# Carboxylesterase (SAOUHSC_00802), Staphylococcus aureus

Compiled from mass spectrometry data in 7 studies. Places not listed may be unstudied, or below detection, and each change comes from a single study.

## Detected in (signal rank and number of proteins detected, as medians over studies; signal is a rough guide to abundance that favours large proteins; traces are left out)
• cultured cells — rank 890 of 1500 (5 studies, 660 to 1000)

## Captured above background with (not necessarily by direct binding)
• 10 uM ML293 probe vs DMSO, in probe-labelled lysate of Staphylococcus aureus NCTC 8325 cells, enriched on avidin beads: 26-fold (n=4)
• 1 uM ML293 probe vs DMSO, in probe-labelled lysate of Staphylococcus aureus NCTC 8325 cells, enriched on avidin beads: 11-fold (n=4)
• MpPPyneOX probe pull-down vs DMSO control pull-down, in streptavidin pull-downs of desthiobiotin-clicked proteins from Staphylococcus aureus NCTC 8325 cells: 2.3-fold (n=3)